## PF3D7_1236400 (Uncharacterized protein) in Plasmodium falciparum

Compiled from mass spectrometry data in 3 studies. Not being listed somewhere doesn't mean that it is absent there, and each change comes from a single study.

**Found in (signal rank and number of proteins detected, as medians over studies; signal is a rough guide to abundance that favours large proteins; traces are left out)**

gametocytes | rank 1500 of 4300 (1 study)
cultured cells | rank 1900 of 3800 (2 studies)
asexual blood stage (Plasmodium falciparum with Homo sapiens) | rank 2600 of 5900 (1 study)